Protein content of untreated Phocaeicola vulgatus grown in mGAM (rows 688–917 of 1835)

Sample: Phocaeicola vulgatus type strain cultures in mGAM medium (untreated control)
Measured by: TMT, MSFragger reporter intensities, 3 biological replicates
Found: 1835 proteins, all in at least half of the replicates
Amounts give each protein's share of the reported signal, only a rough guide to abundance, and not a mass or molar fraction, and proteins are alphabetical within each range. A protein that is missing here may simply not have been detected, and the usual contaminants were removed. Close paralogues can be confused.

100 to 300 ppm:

| Gene name | Accession | Name |
| --- | --- | --- |
| argB | A6L013 | Acetylglutamate kinase |
| aroA | A6L1K4 | 3-phosphoshikimate 1-carboxyvinyltransferase |
| aroC | A6L3D0 | Chorismate synthase |
| BVU_0014 | A6KWD8 | Transcriptional regulator |
| BVU_0016 | A6KWE0 | Two-component system sensor histidine kinase |
| BVU_0017 | A6KWE1 | Tetracycline resistance protein TetQ |
| BVU_0056 | A6KWH2 | YrdC-like domain-containing protein |
| BVU_0084 | A6KWK0 | Putative endonuclease/exonuclease/phosphatase family protein |
| BVU_0149 | A6KWR3 | Two-component system sensor histidine kinase/response regulator, hybrid |
| BVU_0167 | A6KWT1 | Putative outer membrane protein, probably involved in nutrient binding |
| BVU_0241 | A6KWZ9 | Acyl-[acyl-carrier-protein]-UDP-N-acetylglucosamine O-acyltransferase |
| BVU_0250 | A6KX08 | Phosphoenolpyruvate synthase/pyruvate phosphate dikinase |
| BVU_0257 | A6KX15 | Chromosome segregation protein SMC |
| BVU_0260 | A6KX16 | RND efflux pump membrane fusion protein barrel-sandwich domain-containing protein |
| BVU_0263 | A6KX19 | Lipoprotein |
| BVU_0272 | A6KX28 | Putative exported serine protease, subtilase family |
| BVU_0340 | A6KX96 | Glycosyl hydrolase family 109 protein 1 |
| BVU_0361 | A6KXB6 | 3,4-dihydroxy-2-butanone 4-phosphate synthase |
| BVU_0369 | A6KXC4 | Transposase |
| BVU_0381 | A6KXD6 | Two-component system response regulator |
| BVU_0385 | A6KXE0 | Transcriptional regulator |
| BVU_0409 | A6KXG0 | DUF4595 domain-containing protein |
| BVU_0421 | A6KXH2 | Conserved hypothetical exported protein |
| BVU_0449 | A6KXK0 | ABC transporter ATP-binding protein |
| BVU_0470 | A6KXL6 | Nucleoside diphosphate kinase |
| BVU_0540 | A6KXT6 | Putative outer membrane protein, probably involved in nutrient binding |
| BVU_0548 | A6KXU4 | Phospholipid/glycerol acyltransferase domain-containing protein |
| BVU_0556 | A6KXV2 | Glycoside hydrolase family 3, candidate beta-glycosidase |
| BVU_0565 | A6KXV9 | Peptide-N-glycosidase F N-terminal domain-containing protein |
| BVU_0615 | A6KY09 | Exo-alpha sialidase |
| BVU_0623 | A6KY17 | Putative outer membrane protein, probably involved in nutrient binding |
| BVU_0628 | A6KY22 | Glycoside hydrolase family 92 |
| BVU_0671 | A6KY63 | DUF262 domain-containing protein |
| BVU_0745 | A6KYD7 | Putative outer membrane protein, probably involved in nutrient binding |
| BVU_0760 | A6KYF0 | Alcohol dehydrogenase |
| BVU_0768 | A6KYF8 | Transposase family protein |
| BVU_0836 | A6KYM1 | Putative PfkB family carbohydrate kinase |
| BVU_0847 | A6KYN0 | Alkyl hydroperoxide reductase C |
| BVU_0857 | A6KYN8 | Putative ion-channel protein, putative oxidoreductase |
| BVU_0869 | A6KYQ0 | Cationic outer membrane protein |
| BVU_0880 | A6KYR1 | DUF4369 domain-containing protein |
| BVU_0885 | A6KYR6 | Glycosyltransferase family 23 |
| BVU_0891 | A6KYS2 | Glycosyltransferase family 4 |
| BVU_0893 | A6KYS4 | YfhO family protein |
| BVU_0994 | A6KZ23 | Rhomboid family intramembrane serine protease |
| BVU_0996 | A6KZ25 | DNA-binding protein HU-beta |
| BVU_1001 | A6KZ30 | Glycoside hydrolase family 51, candidate alpha-L-arabinofuranosidase |
| BVU_1037 | A6KZ66 | DUF3108 domain-containing protein |
| BVU_1063 | A6KZ90 | Putative LPS biosynthesis related UDP-galactopyranose mutase |
| BVU_1071 | A6KZ98 | Glycosyltransferase family 2 |
| BVU_1085 | A6KZB2 | tRNA-dihydrouridine synthase |
| BVU_1105 | A6KZD2 | DUF4861 domain-containing protein |
| BVU_1106 | A6KZD3 | Gluconate 5-dehydrogenase |
| BVU_1139 | A6KZG6 | Putative sulfate transporter, permease |
| BVU_1140 | A6KZG7 | Putative Fe-S oxidoreductase |
| BVU_1146 | A6KZH3 | dITP/XTP pyrophosphatase |
| BVU_1206 | A6KZN2 | DUF3836 domain-containing protein |
| BVU_1239 | A6KZR5 | Putative cytochrome B subunit |
| BVU_1248 | A6KZS4 | Thioesterase domain-containing protein |
| BVU_1261 | A6KZT7 | Putative oxidoreductase |
| BVU_1268 | A6KZU4 | Glycoside hydrolase family 95 |
| BVU_1271 | A6KZU7 | Putative sugar isomerase |
| BVU_1276 | A6KZV2 | Putative ferredoxin |
| BVU_1317 | A6KZZ2 | Leucine aminopeptidase |
| BVU_1360 | A6L035 | cysteine desulfurase |
| BVU_1376 | A6L051 | DUF3109 family protein |
| BVU_1392 | A6L066 | GatB/YqeY domain-containing protein |
| BVU_1411 | A6L085 | DUF4292 domain-containing protein |
| BVU_1434 | A6L0A8 | Histidine triad (HIT) family protein |
| BVU_1435 | A6L0A9 | Putative mannose-1-phosphate guanylyltransferase |
| BVU_1468 | A6L0E1 | Corrinoid adenosyltransferase |
| BVU_1470 | A6L0E3 | Outer membrane protein beta-barrel domain-containing protein |
| BVU_1646 | A6L0W3 | Putative glycoprotease |
| BVU_1647 | A6L0W4 | DUF4290 domain-containing protein |
| BVU_1656 | A6L0X3 | Putative polyA polymerase |
| BVU_1679 | A6L0Z6 | DUF4831 family protein |
| BVU_1717 | A6L129 | TIGR04255 family protein |
| BVU_1746 | A6L158 | CobW C-terminal domain-containing protein |
| BVU_1762 | A6L174 | Trk system potassium uptake protein TrkA |
| BVU_1844 | A6L1F5 | Putative outer membrane protein, probably involved in nutrient binding |
| BVU_1848 | A6L1F9 | Putative outer membrane protein, probably involved in nutrient binding |
| BVU_1850 | A6L1G1 | Putative outer membrane protein, probably involved in nutrient binding |
| BVU_1857 | A6L1G8 | DUF4954 family protein |
| BVU_1858 | A6L1G9 | Glutaryl-7-ACA acylase |
| BVU_1885 | A6L1J6 | DNA-directed DNA polymerase |
| BVU_1912 | A6L1M2 | Glycoside hydrolase family 23 |
| BVU_1914 | A6L1M4 | Putative chromosome partitioning protein ParB |
| BVU_1915 | A6L1M5 | ParA family ATPase |
| BVU_1948 | A6L1Q6 | Transcriptional regulator |
| BVU_1955 | A6L1R3 | DNA topoisomerase |
| BVU_1959 | A6L1R7 | Aconitate hydratase A |
| BVU_1961 | A6L1R9 | Citrate synthase |
| BVU_2015 | A6L1W8 | Putative dipeptidyl-peptidase III |
| BVU_2021 | A6L1X4 | SusD/RagB family nutrient-binding outer membrane lipoprotein |
| BVU_2029 | A6L1Y0 | Putative outer membrane protein, probably involved in nutrient binding |
| BVU_2032 | A6L1Y3 | ABC transporter ATP-binding protein |
| BVU_2035 | A6L1Y6 | Putative metal resistance related exported protein |
| BVU_2036 | A6L1Y7 | AcrB/AcrD/AcrF family cation efflux system protein |
| BVU_2055 | A6L206 | Putative iron-related ABC transport periplasmic binding protein |
| BVU_2060 | A6L211 | Chorismate mutase/prephenate dehydratase |
| BVU_2086 | A6L234 | Uncharacterized protein |
| BVU_2092 | A6L240 | Putative exported cytochrome C biogenesis-related protein |
| BVU_2102 | A6L249 | Uncharacterized protein |
| BVU_2104 | A6L251 | Double-GTPase 2 domain-containing protein |
| BVU_2106 | A6L253 | Calcineurin-like phosphoesterase domain-containing protein |
| BVU_2166 | A6L2B3 | Putative outer membrane protein, probably involved in nutrient binding |
| BVU_2187 | A6L2D4 | OmpA-like domain-containing protein |
| BVU_2258 | A6L2K3 | Dihydroorotase |
| BVU_2263 | A6L2K8 | Tail specific protease domain-containing protein |
| BVU_2268 | A6L2L3 | Tetratricopeptide repeat protein |
| BVU_2304 | A6L2P9 | Vitellogenin II |
| BVU_2309 | A6L2Q4 | Porin |
| BVU_2311 | A6L2Q6 | Ketoisovalerate oxidoreductase subunit VorA |
| BVU_2313 | A6L2Q8 | Ketoisovalerate oxidoreductase subunit VorB |
| BVU_2326 | A6L2S1 | Glucose/galactose transporter |
| BVU_2341 | A6L2T6 | Carbohydrate-binding domain-containing protein |
| BVU_2344 | A6L2T9 | Putative ABC transporter permease component |
| BVU_2354 | A6L2U9 | Two-component system response regulator |
| BVU_2376 | A6L2X1 | DUF4923 domain-containing protein |
| BVU_2444 | A6L338 | L-serine dehydratase |
| BVU_2488 | A6L381 | Oxaloacetate decarboxylase beta chain |
| BVU_2497 | A6L390 | Putative hydrolase |
| BVU_2498 | A6L391 | dTTP/UTP pyrophosphatase |
| BVU_2529 | A6L3C2 | Mannose-1-phosphate guanyltransferase |
| BVU_2533 | A6L3C6 | Uncharacterized protein |
| BVU_2536 | A6L3C9 | Putative peptidase |
| BVU_2545 | A6L3D8 | Peptidase M15 |
| BVU_2585 | A6L3H6 | SIMPL domain-containing protein |
| BVU_2596 | A6L3I7 | Amidase enhancer |
| BVU_2605 | A6L3J6 | Putative hydrolase, HAD family |
| BVU_2612 | A6L3K3 | Protein-export membrane protein SecG |
| BVU_2630 | A6L3L9 | FAD:protein FMN transferase |
| BVU_2634 | A6L3M3 | Glycosyltransferase family 2 |
| BVU_2638 | A6L3M6 | ATP-dependent DNA helicase |
| BVU_2689 | A6L3S7 | Putative transport protein |
| BVU_2726 | A6L3W2 | 2',3'-cyclic-nucleotide 2'-phosphodiesterase |
| BVU_2745 | A6L3Y1 | Putative phosphatase/phosphohexomutase |
| BVU_2756 | A6L3Z2 | Putative oligopeptide transporter |
| BVU_2758 | A6L3Z4 | Putative calcineurin superfamily phosphohydrolase |
| BVU_2761 | A6L3Z7 | GTP pyrophosphokinase |
| BVU_2787 | A6L419 | Putative molybdenum transport ATP-binding protein |
| BVU_2790 | A6L422 | Putative dioxygenase |
| BVU_2872 | A6L4A0 | Uncharacterized protein |
| BVU_2877 | A6L4A5 | Putative electron transport protein |
| BVU_2891 | A6L4B6 | DNA repair protein RecN |
| BVU_2948 | A6L4H3 | Glycosyltransferase |
| BVU_2964 | A6L4I9 | AAA-ATPase-like domain-containing protein |
| BVU_3022 | A6L4P6 | DUF3298 and DUF4163 domain-containing protein |
| BVU_3032 | A6L4Q5 | DUF4286 family protein |
| BVU_3048 | A6L4S1 | Putative H+/peptide symporter |
| BVU_3056 | A6L4S9 | Putative gluconate aldolase |
| BVU_3060 | A6L4T3 | DnaK suppressor protein, putative |
| BVU_3097 | A6L4W7 | Ribonucleoside-diphosphate reductase subunit beta |
| BVU_3157 | A6L525 | ATP-dependent RNA helicase |
| BVU_3158 | A6L526 | phosphoserine phosphatase |
| BVU_3160 | A6L528 | Haloacid dehalogenase-like hydrolase |
| BVU_3210 | A6L575 | Glycosyltransferase family 11 |
| BVU_3212 | A6L577 | Outer membrane protein beta-barrel domain-containing protein |
| BVU_3248 | A6L5B3 | Haloacid dehalogenase-like hydrolase |
| BVU_3269 | A6L5D4 | Two-component system response regulator |
| BVU_3275 | A6L5E0 | Winged helix-turn-helix domain |
| BVU_3316 | A6L5H8 | GTP cyclohydrolase 1 type 2 homolog |
| BVU_3413 | A6L5S5 | site-specific DNA-methyltransferase (adenine-specific) |
| BVU_3461 | A6L5X1 | AAA-ATPase-like domain-containing protein |
| BVU_3464 | A6L5X4 | DNA helicase |
| BVU_3547 | A6L651 | Molybdopterin biosynthesis protein |
| BVU_3566 | A6L670 | DUF2764 domain-containing protein |
| BVU_3582 | A6L681 | 3-deoxy-8-phosphooctulonate synthase |
| BVU_3610 | A6L6A9 | DUF4836 family protein |
| BVU_3626 | A6L6C3 | FtsK/SpoIIIE family cell division protein |
| BVU_3747 | A6L6P4 | HIRAN domain-containing protein |
| BVU_3748 | A6L6P5 | Adenosine deaminase domain-containing protein |
| BVU_3770 | A6L6R7 | Putative zinc-binding alcohol dehydrogenase |
| BVU_3775 | A6L6S2 | MaoC-like domain-containing protein |
| BVU_3786 | A6L6T3 | AAA domain-containing protein |
| BVU_3867 | A6L706 | DUF4494 domain-containing protein |
| BVU_3868 | A6L707 | Pyridoxal phosphate homeostasis protein |
| BVU_3876 | A6L715 | Dipeptidyl aminopeptidase |
| BVU_3884 | A6L723 | Nucleotidyltransferase |
| BVU_3892 | A6L731 | threonine ammonia-lyase |
| BVU_3895 | A6L734 | Glutamate decarboxylase |
| BVU_3935 | A6L774 | Putative outer membrane protein |
| BVU_3994 | A6L7D3 | Alanyl-tRNA synthetase |
| BVU_4060 | A6L7J8 | Putative exported Tpr repeat-family protein |
| BVU_4066 | A6L7K4 | Putative carbohydrate metabolism domain-containing protein |
| BVU_4086 | A6L7M4 | YtxH domain-containing protein |
| BVU_4088 | A6L7M6 | Anthranilate synthase component I |
| BVU_4094 | A6L7N2 | asparaginase |
| BVU_4125 | A6L7R3 | AcrB/D/F family transporter |
| BVU_4142 | A6L7T0 | Glycoside hydrolase family 20 |
| BVU_4144 | A6L7T2 | Putative outer membrane protein, probably involved in nutrient binding |
| BVU_4149 | A6L7T6 | Conserved hypothetical exported protein |
| BVU_4166 | A6L7V3 | DUF4357 domain-containing protein |
| BVU_4186 | A6L7X3 | Arsenical pump-driving ATPase |
| cobQ | A6L4Y5 | Cobyric acid synthase |
| cysQ | A6KXH1 | 3'(2'),5'-bisphosphate nucleotidase CysQ |
| def | A6L7J9 | Peptide deformylase |
| dnaJ | A6L2S4 | Chaperone protein DnaJ |
| dnaX | A6L2J4 | DNA polymerase III subunit gamma/tau |
| fmt | A6KWC4 | Methionyl-tRNA formyltransferase |
| folE | A6KXL0 | GTP cyclohydrolase 1 |
| gcvT | A6L6X5 | Aminomethyltransferase |
| glaB2 | A6L2M8 | Alpha-1,3-galactosidase B |
| ispH | A6L1P5 | 4-hydroxy-3-methylbut-2-enyl diphosphate reductase |
| leuB | A6L1W1 | 3-isopropylmalate dehydrogenase |
| leuC | A6L1V8 | 3-isopropylmalate dehydratase large subunit |
| lipB | A6L4Q0 | Octanoyltransferase |
| menD | A6L313 | 2-succinyl-5-enolpyruvyl-6-hydroxy-3-cyclohexene-1-carboxylate synthase |
| murC | A6L070 | UDP-N-acetylmuramate--L-alanine ligase |
| murF | A6KXR2 | UDP-N-acetylmuramoyl-tripeptide--D-alanyl-D-alanine ligase |
| obg | A6L100 | GTPase Obg |
| pdxJ | A6KXM3 | Pyridoxine 5'-phosphate synthase |
| proC | A6KXY3 | Pyrroline-5-carboxylate reductase |
| psd | A6L1J5 | Phosphatidylserine decarboxylase proenzyme |
| pth | A6L6X1 | Peptidyl-tRNA hydrolase |
| pyrI | A6L5K0 | Aspartate carbamoyltransferase regulatory chain |
| queF | A6L2J3 | NADPH-dependent 7-cyano-7-deazaguanine reductase |
| rimO | A6L5E7 | Ribosomal protein uS12 methylthiotransferase RimO |
| rimP | A6L028 | Ribosome maturation factor RimP |
| rsgA | A6L1H7 | Small ribosomal subunit biogenesis GTPase RsgA |
| rsmA | A6L1N4 | Ribosomal RNA small subunit methyltransferase A |
| ruvB | A6KZW5 | Holliday junction branch migration complex subunit RuvB |
| surE | A6L1M6 | 5'-nucleotidase SurE |
| tdk | A6L1E7 | Thymidine kinase |
| tgt | A6L530 | Queuine tRNA-ribosyltransferase |
| thyA | A6L1Q8 | Thymidylate synthase |
| trmB | A6KX23 | tRNA (guanine-N(7)-)-methyltransferase |
| trpB | A6L7M5 | Tryptophan synthase beta chain |
| tsaD | A6L5E2 | tRNA N6-adenosine threonylcarbamoyltransferase |
| zwf | A6L428 | Glucose-6-phosphate 1-dehydrogenase |